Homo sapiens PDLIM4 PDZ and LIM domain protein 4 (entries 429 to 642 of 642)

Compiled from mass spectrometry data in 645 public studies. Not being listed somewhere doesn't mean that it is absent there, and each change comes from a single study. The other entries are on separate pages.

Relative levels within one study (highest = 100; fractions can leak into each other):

foreskin fibroblasts 100, embryoid bodies 33, induced pluripotent stem cells 19
induced pluripotent stem cells 100, HT-29 cells 47, RKO cells 16
foreskin fibroblasts 100, embryoid bodies 50, embryonic stem cells 35
foreskin fibroblasts 100, embryoid bodies 26, embryonic stem cells 25
A375 cells 100, SK-MEL-1 cells 69, SK-MEL-3 cells 30, SH-4 cells 8, down to G-361 cells 1
HFE cells 100, NUGC cells 87
HUVEC 100, iPSC-derived endothelial cells 28, induced pluripotent stem cells 2
CAL-33 cells 100, SK-N-AS cells 62, Jurkat cells 49, HEK293T cells 28
U2OS cells 100, RPE1 cells 78, HEK293T cells 5, HCT116 cells 1
SNU-182 cells 100, PH5CH hepatocytes 19, HuH-6 cells 5, HepG2 cells 1, down to SNU-387 cells 1
SK-MEL-147 cells 100, BLM cells 58, LPS141 cells 56, A431 cells 39, down to K562 cells 16
cancer-associated fibroblasts culture medium 100, colorectal cancer cell lines culture medium 58, lung cancer cell lines culture medium 49, pancreatic cancer cell lines culture medium 47
SW1990 cells 100, MIA PaCa-2 cells 68, PANC-1 cells 45
GAMG cells 100, U2OS cells 97, HepG2 cells 1, K562 cells 1, down to MCF7 cells 1
SNU-182 cells 100, PH5CH-LTm cells 19, PH5CH cells 19, PH5CM-LTb1 cells 17, down to SNU-387 cells 1
NCI-H1975 cells culture medium 100, NCI-H23 cells culture medium 13
astrocytes 100, GIN8 cells 73
astrocytes membranes 100, GIN8 cells membranes 81
pancreatic stellate cells 100, PANC-1 and stellate cell co-culture 20, PANC-1 cells 3
pancreatic stellate cells 100, PANC-1 and stellate cell co-culture 24, PANC-1 cells 17
KURAMOCHI cells 100, CaOV3 cells 51, ES-2 cells 37, JHOC-5 cells 23, down to IGROV1 cells 12
gastric tumor stroma 100, gastric tumor tissue immune cells 13, gastric tumor tissue 9
MCF10A cells 100, MDA-MB-231 cells 55, BT-549 cells 1

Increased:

human A375 melanoma cells | gemcitabine (20 nM, 24 h) vs untreated | 1.9-fold (n=3)
human A375 melanoma cells | CR-1-31-B (10 nM, 36 h) vs DMSO | 2.1-fold (n=4)
BRAF-inhibitor-resistant human A375R melanoma cells selected with PLX4032 | CR-1-31-B (10 nM, 36 h) vs DMSO | 1.5-fold (n=4)
primary human alveolar type 2 epithelial cells cultured in decellularized human lung slices (newly synthesized proteins) | TGF-β1 (2 ng/ml, days 7-13) vs untreated, both at day 13 | 11-fold (n=4)
colorectal carcinoma tissue vs colorectal adenoma tissue | colorectal cancer vs adenoma | 2.4-fold (n=30)
embryoid bodies differentiated from human hi12 iPSCs vs human hi12 induced pluripotent stem cells | embryoid bodies vs iPSCs | 1.7-fold (n=3)
embryoid bodies differentiated from human H9 embryonic stem cells vs human H9 embryonic stem cells | embryoid body differentiation vs undifferentiated stem cells | 1.4-fold (n=3)
frontal cortex tissue homogenates from human donors | Alzheimer's disease (Braak 4-6) vs non-demented controls (Braak 0-3) | 1.5-fold (n=30)
human gingival fibroblasts cultured in vitro | HSV-1 infection 48 h vs 0 h | 1.6-fold (n=3)
human gingival fibroblasts cultured in vitro | HSV-1 infection 72 h vs 0 h | 1.6-fold (n=3)
human hTERT RPE-1 retinal pigment epithelial cells | ionizing radiation-induced senescence vs proliferating cells | 2.2-fold (n=4)
proliferative early-passage human IMR90 lung fibroblasts | Inflachromene (5 days) vs untreated | 2.1-fold (n=3)
human hiPSC-derived Ngn2-induced neurons vs human hiPSCs | Ngn2-induced neurons (18 days) vs hiPSCs | 8.7-fold (n=2)
human iPSC-derived NGN2-induced glutamatergic neurons | differentiation time point 10 vs time point 1 | 5.7-fold (n=2)
H9 human embryonic stem cells differentiating into induced neurons by NGN2 induction | day 1 vs day 0 of neuronal differentiation | 6.3-fold (n=2)
H9 human embryonic stem cells differentiating into induced neurons by NGN2 induction | day 2 vs day 0 of neuronal differentiation | 16-fold (n=2)
H9 human embryonic stem cells differentiating into induced neurons by NGN2 induction | day 4 vs day 0 of neuronal differentiation | 9.6-fold (n=2)
H9 human embryonic stem cells differentiating into induced neurons by NGN2 induction | day 6 vs day 0 of neuronal differentiation | 6-fold (n=2); this study has 3 more such comparisons
human iPSC-derived cells carrying doxycycline-inducible NGN2, cultured feeder-free | day 7 of neuronal induction vs undifferentiated iPSCs | 1.9-fold (n=3)
small extracellular vesicles from the supernatant of human iPSC-derived astrocytes | TNFα and IL-1β stimulation (14 days) vs unstimulated | 2.4-fold (n=5)
decellularized extracellular matrix deposited by iPSC-derived cardiac fibroblasts | pro-fibrotic conditions (no bFGF, higher seeding density) vs control (bFGF) | 4.8-fold (n=3)
human iPSC-derived cardiomyocytes | day 60 vs day 5 of maturation, wild type | 7.7-fold (n=3)
human iPSC-derived endothelial cells vs human induced pluripotent stem cells | iPSC-derived endothelial cells (day 21) vs undifferentiated iPSCs | 12-fold (n=3)
human induced pluripotent stem cells differentiated into keratinocytes in culture | day 17 of differentiation vs day 0 | 4.1-fold (n=5)
human induced pluripotent stem cells differentiated into keratinocytes in culture | passage 0 vs day 17 of differentiation | 3.1-fold (n=5)
human KOLF2.1J iPSCs differentiated into neurons in culture | day 3 of neuronal differentiation vs undifferentiated iPSCs | 5.6-fold (n=5)
human KOLF2.1J iPSCs differentiated into neurons in culture | day 7 of neuronal differentiation vs undifferentiated iPSCs | 1.7-fold (n=5)
human KOLF2.1J iPSCs differentiated into neurons in culture | day 10 of neuronal differentiation vs undifferentiated iPSCs | 1.8-fold (n=5)
human NGN3-inducible iPSC-derived neurons (NGN3m line) differentiated in culture | day 1 vs day 0 of doxycycline-induced NGN3 differentiation | quantified only in Day 1 (n=3)
human NGN3-inducible iPSC-derived neurons (NGN3m line) differentiated in culture | day 3 vs day 0 of doxycycline-induced NGN3 differentiation | quantified only in Day 3 (n=3)
human NGN3-inducible iPSC-derived neurons (NGN3m line) differentiated in culture | day 5 vs day 0 of doxycycline-induced NGN3 differentiation | quantified only in Day 5 (n=3)
human K029A melanoma cells | chronic BRAF-inhibitor resistant vs parental, both DMSO-treated | 3.7-fold (n=3)
human K562 cells with SNORD127 gene inactivated | PMA vs untreated, in SNORD127-inactivated cells | 2.3-fold (n=3)
human K562 cells with SNORD98 gene inactivated | PMA vs untreated, in SNORD98-inactivated cells | 2.4-fold (n=4)
human K562 cells with SNORD91A gene inactivated | PMA vs untreated, in SNORD91A-inactivated cells | 1.6-fold (n=4)
human K562 leukemia cells | CDS2 knockout vs control sgRNA | 1.6-fold (n=4)
human K562 chronic myeloid leukemia cells and their imatinib-resistant derivative ImR | imatinib-resistant ImR vs parental K562, both drug-free | 1.6-fold (n=4)
kidney organoids differentiated from human induced pluripotent stem cells | day 34 vs day 22 of differentiation | 1.7-fold (n=3)
immortalized human KM155C25 skeletal muscle satellite cells | differentiation day 2 (48 h) vs proliferating myoblasts (day -1) | 1.4-fold (n=3)
immortalized human KM155C25 skeletal muscle satellite cells | differentiation day 3 (72 h) vs proliferating myoblasts (day -1) | 1.5-fold (n=3)
immortalized human KM155C25 skeletal muscle satellite cells | differentiation day 4 (96 h) vs proliferating myoblasts (day -1) | 1.4-fold (n=3)
human LN-229 glioblastoma cells stably expressing shRNA | HOTAIRM1 shRNA knockdown vs non-target shRNA | 1.5-fold (n=4)
lung tissue of non-small cell lung cancer patients | lung tumor vs normal tumor-adjacent tissue | 2.4-fold (n=25)
human MCF10A cells | TGF-β1 (10 days) vs untreated | 1.9-fold (n=2)
human MDA-MB-231 breast cancer cells | CD44 siRNA knockdown vs control | 1.3-fold (n=3)
human MDA-MB-231 breast cancer cells | NEDD4 siRNA knockdown vs control siRNA | 1.3-fold (n=3)
human MDA-MB-231 breast cancer cells | palbociclib (7 days) vs DMSO, in serum-containing medium | 1.6-fold (n=2)
human MDA-MB-231 breast cancer cells | palbociclib (7 days) vs DMSO, serum-free medium for the last 24 h | 1.4-fold (n=3)
human MDA-MB-435 cells | CPYPP (10 µM, 24 h) vs untreated | 2.3-fold (n=2)
human MO3.13 oligodendroglial cell line | PMA vs untreated | 2.7-fold (n=3)
immortalized human skeletal muscle cells (7304.1 line) in differentiation medium vs immortalized human skeletal muscle cells (7304.1 line) in proliferation medium | differentiation medium vs proliferation medium | 1.5-fold (n=3)
human NB1 neuroblastoma cells | ALKAL2 (24 h) vs untreated | 1.6-fold (n=2)
human NCI-H1975 lung carcinoma cells | TGF-beta (24 h) vs unstimulated | quantified only in H1975 TGF-beta (n=3)
formalin-fixed paraffin-embedded pancreas tissue from people | pancreatic ductal adenocarcinoma vs normal | quantified only in ductal adenocarcinoma (n=9)
pancreatic cells differentiated in vitro from human embryonic stem cell line HUES8 | day 59 duct-like organoids vs day 13 pancreatic progenitors | 2-fold (n=3)
human induced pluripotent stem cell-derived retinal pigment epithelium monolayers | 12 h after enzymatic dissociation vs undissociated monolayer | 1.4-fold (n=3)
human induced pluripotent stem cell-derived retinal pigment epithelium monolayers | 48 h after enzymatic dissociation vs undissociated monolayer | 1.3-fold (n=3)
human SH-SY5Y neuroblastoma cells | heterozygous USP7 knockout vs wild type, differentiated | 1.8-fold (n=3)
human SH-SY5Y neuroblastoma cells | differentiation for 10 days vs undifferentiated, wild type | 1.8-fold (n=3)
human SKOV3-IP1 ovarian cancer cells | 500 nM decitabine vs untreated | quantified only in decitabine (n=3)
laser-microdissected grey matter of temporal cortex from human post-mortem brain | semantic dementia vs non-demented controls | 1.8-fold (n=22)
post-mortem middle temporal lobe grey matter from human donors | early-onset Alzheimer's disease vs age-matched cognitively unimpaired younger controls | 2-fold (n=11)
post-mortem middle temporal lobe grey matter from human donors | late-onset Alzheimer's disease vs age-matched cognitively unimpaired older controls | 1.7-fold (n=31)
human THP-1 monocytic cells | 40 nM bis-HTE-dd-cGAMP for 18 h vs untreated | 1.9-fold (n=4)
trophoblast organoids derived from human trophoblast stem cells | BAP1 overexpression vs control | 1.6-fold (n=3)
human U251 glioblastoma cells under continuous temozolomide treatment | temozolomide for 13 days vs untreated | 1.7-fold (n=5)
human U251 glioblastoma cells under continuous temozolomide treatment | temozolomide for 21 days vs untreated | 1.7-fold (n=5)
human WI-38 fibroblast cells | aging vs control | 2.1-fold

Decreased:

human 22Rv1 prostate cancer cells vs human RWPE-1 benign prostate epithelial cells | 22Rv1 prostate cancer cells vs benign RWPE-1 cells, both in MEM | quantified only in RWPE-1 MEM (n=3)
adrenal gland tissue from children | adrenocortical tumour vs normal adrenal tissue | 3.2-fold (n=32)
human ARPE-19 retinal pigment epithelial cells | Y-39983 ROCK inhibitor (1 µM, 48 h) vs vehicle control | 2-fold (n=3)
primary human brain astrocytes cultured from healthy cortical tissue | SARS-CoV-2 infection vs mock | 1.4-fold (n=3)
primary human brain astrocytes cultured from healthy cortical tissue | HIV-1 and SARS-CoV-2 co-infection vs mock | 1.9-fold (n=3)
human bone marrow-derived mesenchymal stromal cells expanded in culture | adipogenic differentiation (14 days) vs undifferentiated | 2-fold (n=5)
human BT-549 breast cancer cells vs human MCF-10A breast epithelial cells | BT-549 triple-negative breast cancer cells vs non-tumorigenic MCF-10A cells | 84-fold (n=9)
10-week cortical organoids differentiated from human induced pluripotent stem cells vs human induced pluripotent stem cells (UCLiOO017-A-1 line) | cortical organoids (IDMA medium) vs undifferentiated iPSCs | 1.9-fold (n=3)
cultured human cells | FBL knockdown vs scrambled control, 96 h | 1.5-fold (n=3)
normal human dermal fibroblasts cultured in vitro | conversion into adipocyte-like cells vs non-converted fibroblasts | 1.8-fold (n=6)
human neocortex-derived neuroepithelial stem cell cultures | 60 days of differentiation vs undifferentiated stem cells | 5.6-fold (n=3)
human neocortex-derived neuroepithelial stem cell cultures | 120 days of differentiation vs undifferentiated stem cells | 1.9-fold (n=2)
adipocytes differentiated in culture from stromal vascular fraction cells of human subcutaneous adipose tissue | rosiglitazone vs solvent control | 3.8-fold (n=7)
laser-microdissected epithelial cells from human fallopian tube lesions and high-grade serous carcinoma | STIL vs FOXJ1-negative epithelium | 2-fold (n=8)
human HepG2 cells | JMJD5 knockout vs wild type | 1.7-fold (n=3)
human HepG2 cells | PRMT6 knockout vs wild type | 1.6-fold (n=3)
human HFF-1 foreskin fibroblasts | HCMV infection (48 h) vs mock, in wild-type cells | 1.9-fold (n=4)
human HFF-1 foreskin fibroblasts | HCMV infection (72 h) vs mock, in wild-type cells | 2.1-fold (n=4)
human HFF-1 foreskin fibroblasts | HCMV infection (48 h) vs mock, in ZAP knockout cells | 1.5-fold (n=4)
human HFF-1 foreskin fibroblasts | HCMV infection (72 h) vs mock, in ZAP knockout cells | 2.1-fold (n=4)
human HMC3 microglial cells | Torin2 (24 h) vs DMSO | 1.6-fold (n=3)
human induced pluripotent stem cells 201B7 vs human dermal fibroblasts HDF1388 in culture | iPSC 201B7 vs parental dermal fibroblasts | 5.3-fold (n=3)
infrarenal abdominal aorta tissue from human adults | aneurysm tissue without thrombus vs control aorta | 5.4-fold (n=5)
laser-microdissected inner epidermis (excluding stratum corneum) of human skin biopsies | lesional vs non-lesional skin of psoriasis patients | 1.7-fold (n=8)
laser-microdissected inner epidermis (excluding stratum corneum) of human skin biopsies | lesional psoriasis skin vs healthy control skin | 1.8-fold (n=8)
small extracellular vesicles from the supernatant of human iPSC-derived astrocytes | JC polyomavirus infection (day 28) vs mock infection | 1.6-fold (n=4)
human NGN3-inducible iPSC-derived neurons (NGN3m line) differentiated in culture | day 5 vs day 3 of doxycycline-induced NGN3 differentiation | 2.8-fold (n=3)
human Ff-I01 iPSCs differentiated into hepatocyte-like cells in 2D culture | day 7 of differentiation vs day 0 iPSCs | 2.7-fold (n=3)
human Ff-I01 iPSCs differentiated into hepatocyte-like cells in 2D culture | day 9 of differentiation vs day 0 iPSCs | 2.4-fold (n=3)
human Ff-I01 iPSCs differentiated into hepatocyte-like cells in 2D culture | day 11 of differentiation vs day 0 iPSCs | 2.8-fold (n=3)
human Ff-I01 iPSCs differentiated into hepatocyte-like cells in 2D culture | day 13 of differentiation vs day 0 iPSCs | 2.4-fold (n=3)
human jejunal enteroids derived from adult stem cells | apical-out suspension culture vs Matrigel culture, both in differentiation medium for 6 days | 1.8-fold (n=4)
human K029A melanoma cells | pitavastatin plus GGPP vs pitavastatin alone, in BRAF-inhibitor resistant cells | 1.4-fold (n=3)
human LNCaP prostate cancer cells vs human RWPE-1 benign prostate epithelial cells | LNCaP prostate cancer cells vs benign RWPE-1 cells, both in MEM | quantified only in RWPE-1 MEM (n=3)
human LUHMES cells differentiated towards neurons in culture | day 15 of differentiation vs day 0, wild type | 1.8-fold (n=3)
human MDA-MB-231 breast cancer cells | actinomycin D (18 h) vs untreated | 1.5-fold (n=5)
human MDA-MB-231 breast cancer cells | BMH-21 (18 h) vs untreated | 1.7-fold (n=5)
human MDA-MB-231 breast cancer cells vs human MCF-10A breast epithelial cells | MDA-MB-231 triple-negative breast cancer cells vs non-tumorigenic MCF-10A cells | 1.8-fold (n=9)
human NB1 neuroblastoma cells | ALKAL2 with lorlatinib vs ALKAL2 alone, 24 h | 1.8-fold (n=2)
human PC-3 prostate cancer cells | long-term zinc treatment vs untreated | 16-fold (n=3)
human PC3 prostate cancer cells vs human RWPE-1 benign prostate epithelial cells | PC3 prostate cancer cells vs benign RWPE-1 cells, both in MEM | 2.1-fold (n=3)
human ReNcell neural stem cells differentiated into neurons | day 18 vs day 0 of neuronal induction, 3D culture | 1.7-fold (n=2)
human SH-SY5Y neuroblastoma cells | differentiated vs undifferentiated, wild type | 2-fold (n=3)
human SH-SY5Y neuroblastoma cells | retinoic acid in 10% FBS for 6 days vs undifferentiated | 1.8-fold (n=3)
human SH-SY5Y neuroblastoma cells | retinoic acid in 3% FBS for 6 days vs undifferentiated | 2.2-fold (n=3)
human SH-SY5Y neuroblastoma cells | retinoic acid then retinoic acid plus TPA in 3% FBS for 6 days vs undifferentiated | 1.5-fold (n=3)
full-thickness skin biopsies from leg wounds of healthy older adults | 2 days after wounding vs 1 day after wounding | 1.9-fold (n=14)
full-thickness skin biopsies from leg wounds of healthy older adults | 7 days after wounding vs 1 day after wounding | 1.9-fold (n=14)
human SK-MEL-239 BRAF V600E melanoma cells | KSR1 knockout vs parental | 14-fold (n=3)
human SW620 colorectal adenocarcinoma cells vs human SW480 colorectal adenocarcinoma cells | SW620 vs SW480 cells | 1.4-fold (n=3)
human U-2 OS osteosarcoma cells | 32 °C vs 37 °C in non-silencing control cells | 1.7-fold (n=4)
human UM-Chor1 chordoma cells expressing Cas9 | TBXT-inhibiting DARPin D4 vs control DARPin E3_5, both with non-targeting sgRNA | 2.6-fold (n=3)
human UM-Chor1 chordoma cells expressing Cas9 | TBXT-inhibiting DARPin D4 vs control DARPin E3_5, both with IGFBP3 knockout | 2.2-fold (n=3)
tissue-engineered human veins | reconditioning with whole blood vs decellularized | 1.4-fold (n=15)

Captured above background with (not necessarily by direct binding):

anti-streptavidin peptide pull-downs from human HEK293T cell lysate | wild-type SNX17 C-terminal peptide pull-down vs L470G mutant peptide pull-down | quantified only in SNX17 wild-type (n=3)
BioID streptavidin pull-downs from human LN229 glioblastoma cells | AXL-BirA-HA pull-down vs BirA-HA alone, both not stimulated | quantified only in AXL bait (n=3)
BioID streptavidin pull-downs from human LN229 glioblastoma cells | AXL-BirA-HA pull-down vs BirA-HA alone, both stimulated with GAS6 | 16-fold (n=3)
streptavidin pull-downs from a human pancreatic cell line (KP4, Suit-2 or h6c7) expressing BirA* constructs | BirA*-KRasG12V pull-down vs BirA* alone, cells on plastic dishes | 2.6-fold (n=3)
anti-GFP pull-downs from human U2OS cells | GFP-VPS4a pull-down vs GFP control pull-down | 3.9-fold (n=3)

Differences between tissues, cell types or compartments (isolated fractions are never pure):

Homo sapiens culture medium | CAF secretome vs colorectal cancer cell secretome | 1.8-fold higher (n=9)
Homo sapiens | cancer-associated fibroblasts vs cancer cell lines | 49-fold higher (n=3)
laser-capture microdissected formalin-fixed lung tissue from humans | epithelium overlying fibroblastic foci vs IPF alveoli | 7-fold higher (n=11)
Homo sapiens | fibroblastic focus vs adjacent alveoli | 3.9-fold higher (n=6)
laser-capture microdissected formalin-fixed lung tissue from humans | fibroblastic foci vs IPF alveoli | 6.3-fold higher (n=12)
Homo sapiens | fibroblasts vs iPSCs | 5-fold higher (n=3)
Homo sapiens | foreskin fibroblasts vs H9 embryonic stem cells | 2.8-fold higher (n=3)
Homo sapiens | foreskin fibroblasts vs HS980 embryonic stem cells | 3.9-fold higher (n=3)
Homo sapiens | tumor cell regions vs cancer-associated fibroblast regions | 11-fold lower (n=3)
Homo sapiens | immortalized HCMEC/D3 cells vs primary HBMVEC | 1.5-fold lower (n=3)
Homo sapiens | hepatic stellate cells vs hepatocytes | quantified only in Stellate cells (n=3)
Homo sapiens | HepG2 cells vs PH5CH hepatocytes | 15-fold lower (n=3)
Homo sapiens | HLE cells vs PH5CH hepatocytes | 130-fold lower (n=3)
Homo sapiens | HT-29 cells vs iPSCs | 2-fold lower (n=3)
Homo sapiens | HUVECs vs iPSCs | 42-fold higher (n=3)
Homo sapiens | KURAMOCHI vs OVSAHO cells | quantified only in KURAMOCHI (n=6)
Homo sapiens | KURAMOCHI vs NIHOVCAR3 cells | quantified only in KURAMOCHI (n=6)
Homo sapiens | KURAMOCHI vs CAOV3 cells | 2-fold higher (n=6)
Homo sapiens | hSYN1::dTomato+ neurons vs SOX2::EGFP+ progenitors at day 60 | 1.5-fold lower (n=3)
Homo sapiens | hSYN1::dTomato+ neurons vs SOX2::EGFP+ progenitors at day 90 | 1.6-fold lower (n=3)
Homo sapiens | hSYN1::dTomato+ neurons vs SOX2::EGFP+ progenitors at day 120 | 1.4-fold lower (n=3)
Homo sapiens | islets vs exocrine tissue, non-pregnant | 1.7-fold higher (n=6)
Homo sapiens | stroma vs tumor epithelium | 7.5-fold higher (n=15)
Homo sapiens | RKO cells vs iPSCs | 6.1-fold lower (n=3)
Homo sapiens | SCC-25 cells vs HSC-6 cells | 28-fold higher (n=3)
Homo sapiens | subacromial bursa vs supraspinatus tendon | 1.6-fold lower (n=7)
human SW480 colorectal cancer cells | small extracellular vesicles vs cell lysate | 2.2-fold higher (n=3)
human SW480 colorectal cancer cells | large extracellular vesicles vs cell lysate | 2.5-fold higher (n=3)
Homo sapiens | fibroblast-like synoviocytes vs mesenchymal stromal cells | 2.1-fold lower (n=5)

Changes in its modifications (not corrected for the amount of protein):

S11 phosphorylation (P50479): human cardiac myocytes (HCM) in culture | 10% serum (10 min) vs untreated | 1.8-fold lower (n=4)
S11 phosphorylation (P50479): human RPE1 epithelial cells | DYRK1B-SFB overexpression (doxycycline, 36 h) vs DYRK1B control line | 5.6-fold higher (n=2)
S11 phosphorylation (P50479): human RPE-1 retinal pigment epithelial cells | DYRK1A(WT)-SFB overexpression vs parental | 8.7-fold higher (n=4)
S11 phosphorylation (P50479): human RPE-1 retinal pigment epithelial cells | kinase-dead DYRK1A(K188R)-SFB vs wild-type DYRK1A-SFB overexpression | 13-fold lower (n=4)
S11 phosphorylation (P50479): human SW-480 colorectal adenocarcinoma cells | LB-100 (4 µM, 12 h) vs untreated | 1.7-fold higher (n=4)
S112 phosphorylation (P50479): human 5637 bladder cancer cells | hypoxia and glucose deprivation vs normoxia and glucose-replete | 1.8-fold lower (n=3)
S112 phosphorylation (P50479): human 59M ovarian cancer cells | CT45 siRNA vs control siRNA, carboplatin | 2.4-fold lower (n=4)
S112 phosphorylation (P50479): human foreskin fibroblast HFF-1 cells | monkeypox virus infection (24 h) vs mock | 1.6-fold lower (n=5)
S112 phosphorylation (P50479): human OVCAR5 ovarian cancer cells | cisplatin for 24 h vs untreated, V5-CT45 cells | 1.7-fold lower (n=4)
S112 phosphorylation (P50479): human RPE-1 retinal pigment epithelial cells | DYRK1A(WT)-SFB overexpression vs parental | 1.4-fold higher (n=4)
S112 phosphorylation (P50479): human RPE-1 retinal pigment epithelial cells | kinase-dead DYRK1A(K188R)-SFB vs wild-type DYRK1A-SFB overexpression | 1.7-fold lower (n=4)
S112 phosphorylation (P50479): differentiated human SGBS adipocytes at day 12 vs human SGBS preadipocytes | differentiated adipocytes (solvent) vs preadipocytes | 1.9-fold lower (n=4)
S112 phosphorylation (P50479): human skin-derived mast cells cultured from skin | SCF (30 min) vs untreated | 2.6-fold lower (n=3)
S112 phosphorylation (P50479): human skin-derived mast cells cultured from foreskin tissue | SCF (30 min) vs untreated | 2.6-fold lower (n=3)
S112 phosphorylation (P50479): human pluripotent stem cells differentiating into cerebral organoids | 8 days vs 0 min of differentiation | 2.2-fold higher (n=4)
S116 phosphorylation (P50479): human RPE-1 retinal pigment epithelial cells | kinase-dead DYRK1A(K188R)-SFB vs wild-type DYRK1A-SFB overexpression | 1.6-fold lower (n=4)
S116 phosphorylation (P50479): differentiated human SGBS adipocytes at day 12 vs human SGBS preadipocytes | differentiated adipocytes (solvent) vs preadipocytes | 8.2-fold lower (n=4)
S120 phosphorylation (P50479): human HaCaT cells | 10% serum (10 min) vs untreated | 3.5-fold higher (n=4)
S120 phosphorylation (P50479): human foreskin fibroblast HFF-1 cells | monkeypox virus infection (12 h) vs mock | 2.7-fold higher (n=5)
S120 phosphorylation (P50479): human MIA PaCa-2 cells | 10% serum (10 min) vs untreated | 2.4-fold higher (n=4)
S120 phosphorylation (P50479): differentiated human SGBS adipocytes at day 12 vs human SGBS preadipocytes | differentiated adipocytes (solvent) vs preadipocytes | 9.2-fold lower (n=4)
S120 phosphorylation (P50479): human SW-480 colorectal adenocarcinoma cells | LB-100 (4 µM, 12 h) vs untreated | 2.6-fold higher (n=4)
S132 phosphorylation (P50479): human foreskin fibroblast HFF-1 cells | monkeypox virus infection (12 h) vs mock | 2.6-fold higher (n=5)
S132 phosphorylation (P50479): human SW-480 colorectal adenocarcinoma cells | LB-100 (4 µM, 12 h) vs untreated | 2-fold higher (n=4)
S135 phosphorylation (P50479): human BT-474 cells | 10% serum (10 min) vs untreated | 6.1-fold higher (n=4)
S135 phosphorylation (P50479): human cardiac myocytes (HCM) in culture | 10% serum (10 min) vs untreated | 2.6-fold higher (n=4)
S135 phosphorylation (P50479): differentiated human SGBS adipocytes at day 12 | 2 µM rosiglitazone vs solvent control | 1.7-fold higher (n=4)
S135 phosphorylation (P50479): differentiated human SGBS adipocytes at day 12 vs human SGBS preadipocytes | differentiated adipocytes (solvent) vs preadipocytes | 13-fold lower (n=4)
S135 phosphorylation (P50479): human SW-480 colorectal adenocarcinoma cells | LB-100 (4 µM, 12 h) vs untreated | 2.3-fold higher (n=4)
S165 phosphorylation (P50479): differentiated human SGBS adipocytes at day 12 | 2 µM rosiglitazone vs solvent control | 3.8-fold lower (n=4)
S87 phosphorylation (P50479): human ML-1 cells | 10% serum (10 min) vs untreated | 4.1-fold lower (n=4)
T114 phosphorylation (P50479): differentiated human SGBS adipocytes at day 12 vs human SGBS preadipocytes | differentiated adipocytes (solvent) vs preadipocytes | 1.7-fold lower (n=4)
T122 phosphorylation (P50479): human ML-1 cells | 10% serum (10 min) vs untreated | 17-fold higher (n=4)
T122 phosphorylation (P50479): differentiated human SGBS adipocytes at day 12 | 2 µM rosiglitazone vs solvent control | 1.6-fold lower (n=4)
T124 and/or S132 phosphorylation (P50479): differentiated human SGBS adipocytes at day 12 vs human SGBS preadipocytes | differentiated adipocytes (solvent) vs preadipocytes | quantified only in preadipocytes (n=4)